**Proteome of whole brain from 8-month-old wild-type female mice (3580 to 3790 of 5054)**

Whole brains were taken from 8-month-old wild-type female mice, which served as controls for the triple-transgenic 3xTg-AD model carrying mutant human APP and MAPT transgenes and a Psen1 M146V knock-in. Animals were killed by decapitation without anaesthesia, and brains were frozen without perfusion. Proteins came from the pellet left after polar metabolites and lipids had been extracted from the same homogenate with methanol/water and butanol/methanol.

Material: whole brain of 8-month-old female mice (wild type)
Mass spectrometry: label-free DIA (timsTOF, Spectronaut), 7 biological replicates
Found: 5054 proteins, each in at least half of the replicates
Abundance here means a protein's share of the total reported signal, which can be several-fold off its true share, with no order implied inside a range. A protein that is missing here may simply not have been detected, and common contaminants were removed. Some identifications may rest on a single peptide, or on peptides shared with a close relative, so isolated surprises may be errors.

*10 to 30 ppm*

Abcf3
Abhd3
Acbd3
Acot2
Akt1s1
Ankrd34a
Anp32e
Apc
Arfgap3
Arglu1
Arhgdib
Arl6
Ate1
B2m
Babam1
Bag2
Bag3
Baz1b
Bmpr2
Brcc3
C1qb
C1qtnf4
Ca7
Cacnb3
Cars2
Cav1
Ccdc43
Ccz1
Cfap418
Chmp7
Chn1
Ciao1
Ciao2b
Clcn3
Clec2l
Clip3
Cnot3
Coa7
Col12a1
Commd9
Cpsf1
Cpsf7
Ctnna3
Ctsl
Ctsz
Cutc
Cyp51a1
D2hgdh
Dcaf11
Dhx36
Diaph2
Dnaja4
Dock1
Dpp7
Dpp8
Dr1
Ears2
Ehd2
Eif3m
Emc2
Emc4
Eml4
Enpp5
Fbln5
Fhit
Fhl2
Flrt2
Fnbp1l
Fubp3
Gabra6
Galk2
Gba1
Gbf1
Gc
Gca
Ggact
Gm56451
Gns
Golm2
Gpr37
Grik2
Grk6
H1-1
H2-D1
Hapln3
Hax1
Herc2
Hspa13
Htatsf1
Hypk
Ica1
Il1rap
Itga7
Jmy
Kazn
Kcnj3
Kif1b
Kndc1
Lamp1
Lamp2
Larp6
Lrfn4
Lrrfip2
Maip1
Map4k3
Mb21d2
Mien1
Mrpl23
Mrpl38
Mrpl39
Mrpl46
Mrpl53
Mrps16
Mrps30
Mrps7
Mta3
Mydgf
Naa35
Naa50
Napepld
Naprt
Ncbp1
Nlgn1
Ntng1
Nucb2
Nudcd2
Nup133
Parp1
Pdzd8
Pisd
Plrg1
Pnn
Poldip3
Polr2b
Ppp1r14a
Ppp1r16b
Ppp4r4
Prkab2
Prkag2
Prr36
Prr7
Psd
Pten
Ptpmt1
Ptpn1
Pum1
Q9D9H8 (Mitochondrial protein C2orf69 homolog)
Rabepk
Rer1
Rnf11
Rnf31
Rnps1
Robo2
Rpap1
Rpl32
Rps24
Rps27
Rras2
RtcA
Rtn4rl2
Rundc3a
S100a16
Sardh
Sec11c
Selenof
Sema4a
Serpinb1b
Sf3b4
Sh2d5
Sh3bgrl2
Shc3
Shfl
Slc22a17
Slc30a1
Smarca1
Smarca4
Snf8
Snrk
Srprb
Srsf11
Stat5b
Stk38l
Svop
Syt11
Tacc2
Tbrg4
Tcof1
Tenm2
Timm8b
Tmcc2
Tomm5
Tpmt
Tprkb
Tsc22d1
Ttbk1
Ttc38
Txndc9
Tyro3
Ube2q1
Ube2r2
Ubxn7
Uck1
Vars2
Vps41
Vwa1
Washc1
Yme1l1
Zc3h7b
Znf512
Znfx1
Zranb2